## PSMA8, Proteasome subunit alpha type, Sus scrofa

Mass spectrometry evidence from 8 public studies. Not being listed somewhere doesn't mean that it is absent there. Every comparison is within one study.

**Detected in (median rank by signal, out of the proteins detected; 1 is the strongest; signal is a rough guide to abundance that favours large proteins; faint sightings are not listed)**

• pancreatic ductal organoids; #530 of 8300 (1 study)
• sperm; #340 of 1500 (2 studies, 260 to 420)
• sperm; #360 of 1700 (1 study)
• pancreas; #1000 of 6900 (1 study)
• jejunum; #710 of 3500 (1 study)
• left ventricle; #1200 of 5000 (1 study)
• left atrium; #1300 of 5200 (1 study)
• right atrium; #1300 of 5200 (1 study)
• duodenum; #1100 of 3500 (1 study)
• proximal colon; #1100 of 3500 (1 study)
• ileum; #1000 of 3300 (1 study)
• right ventricle; #1300 of 5000 (1 study)
• cecum; #1200 of 3500 (1 study)
• small intestine submucosa; #770 of 1300 (1 study)
• stomach pylorus; #1200 of 3000 (1 study)
• distal colon; #1400 of 3200 (1 study)
• vocal fold; #1000 of 1600 (1 study)